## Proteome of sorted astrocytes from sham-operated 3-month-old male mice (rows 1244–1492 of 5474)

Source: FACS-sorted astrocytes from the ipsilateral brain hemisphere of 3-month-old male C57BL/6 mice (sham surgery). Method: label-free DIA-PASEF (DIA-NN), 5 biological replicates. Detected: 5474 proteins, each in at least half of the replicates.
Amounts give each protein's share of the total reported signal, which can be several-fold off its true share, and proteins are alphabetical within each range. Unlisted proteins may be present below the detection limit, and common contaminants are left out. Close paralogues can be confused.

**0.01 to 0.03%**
- Aass
- Abhd12
- Abhd6
- Acbd5
- Acot11
- Acsl1
- Agpat3
- Ahcyl2
- Ahsa1
- Anxa3
- Anxa7
- Api5
- Arcn1
- Arl2
- Arsa
- As3mt
- Ass1
- Atp6v0a1
- Bcan
- Bcat2
- Bet1
- Cad
- Camk2a
- Capza1
- Cbln4
- Cbx3
- Ccdc47
- Cct7
- Cdc5l
- Chchd6
- Ckap4
- Clic1
- Cntn1
- Cops8
- Cpox
- Cpt1a
- Cyp2j9
- Ddah2
- Ddb1
- Ddx21
- Dnajc3
- Dnm3
- Dnpep
- Dtd1
- Dync1i2
- Eif3b
- Eif3g
- Eif3j1/Eif3j2
- Enah
- Endog
- Evi5l
- Fads1
- Fam162a
- Fgf1
- Fkbp3
- Fkbp8
- G3bp2
- Gaa
- Gga1
- Glb1
- Gldc
- Gm56451
- Gosr1
- Gpd1l
- Gpt2
- Grb2
- Gsr
- Gys1
- Hacd3
- Hba
- Hexa
- Hmgcs1
- Hmgcs2
- Hsph1
- Htra1
- Ide
- Isoc2a
- Itgb8
- Itsn1
- Jup
- Klc1
- Kpna1
- Lama2
- Lamtor2
- Larp1
- Lars1
- Llgl1
- Lrp1
- Lrrc59
- Lsm6
- Lta4h
- Lyrm7
- Mag
- Manf
- Map7d1
- Mapre3
- Mat2b
- Mbnl2
- Mien1
- Mpdz
- Mpo
- Msrb2
- Myg1
- Myh10
- Myh14
- Myorg
- Ncoa5
- Ndufv3
- Nenf
- Nme3
- Nop10
- Nova1
- Npc2
- Nup210
- Nup35
- Nup58
- Nup62
- Ogt
- Otub1
- Pa2g4
- Pef1
- Pex5l
- Pgls
- Pla2g7
- Plpbp
- Pmpcb
- Poglut1
- Polr2e
- Ppp1cc
- Ppp2r2a
- Prpf6
- Psmc3
- Ptges2
- Ptpra
- Ptprz1
- Pycr3
- Rab23
- Rab35
- Rab3c
- Rabl6
- Raly
- Ranbp1
- Rangap1
- Rbm25
- Rnps1
- Rpl13
- Rpl31
- Rpl4
- Rprd1b
- Rps11
- Rps3a
- Rps6ka3
- Rsu1
- Sacm1l
- Safb2
- Sap18
- Sardh
- Serpine2
- Sf1
- Sfxn3
- Sgsh
- Sgta
- Sh3gl2
- Sirpa
- Slc12a2
- Slc1a4
- Slc25a20
- Slc35a4
- Smc1a
- Smu1
- Snap23
- Sncg
- Sorcs2
- Sort1
- Sparc
- Sqor
- Stx12
- Syne1
- Tars1
- Tfrc
- Thop1
- Timm50
- Tm9sf2
- Tm9sf3
- Tmem109
- Tmt1a
- Tollip
- Tom1
- Tomm40
- Txn2
- Uggt1
- Uqcc2
- Uso1
- Vamp3
- Vps29
- Vps35
- Wars1
- Znf326

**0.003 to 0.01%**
- Aars1
- Abca2
- Abcb1a
- Adhfe1
- Anp32b
- Ap2a1
- Arpc1a
- Arpc5
- Atp6v1f
- Bclaf1
- Bsg
- Cct4
- Cdc37
- Cmtm5
- Cpne3
- Eif2s3x
- Gm2a
- Gng2
- Hcfc1
- Hmox2
- Hnmt
- Hnrnpul1
- Imp4
- Lactb
- Me2
- Nap1l5
- Nup54
- Odf2
- Phkg1
- Pitrm1
- Pmpca
- Ppm1a
- Ppp1r14a
- Psmc6
- Psmd5
- Rad23a
- Rilp
- Rpl10a
- Rpl8
- Sdhd
- Serpinb6
- Slc12a9
- Snx5
- Tfam
- Tnpo1
- Trappc3
- Trim2
- Tsg101
- Tubgcp2
- Txnl4a
- Uap1l1